# Stromal 70 kDa heat shock-related protein, chloroplastic (LOC100800698), Glycine max

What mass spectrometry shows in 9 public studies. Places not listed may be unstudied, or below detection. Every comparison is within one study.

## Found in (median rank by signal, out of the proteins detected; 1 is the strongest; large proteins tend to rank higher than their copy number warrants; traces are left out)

• leaf — #66 of 1800 (4 studies, 18 to 110)
• root — #160 of 5500 (1 study)
• leaf (Glycine max with Tetranychus urticae) — #81 of 840 (1 study)
• radicle — #160 of 3100 (1 study)
• alternative protein food — #260 of 4300 (1 study)
• tofu — #280 of 1300 (1 study)
• seed — #750 of 3500 (1 study)
• miso (microbial community with Glycine max) — #490 of 1200 (1 study)
• tempeh (microbial community with Glycine max) — #580 of 1100 (1 study)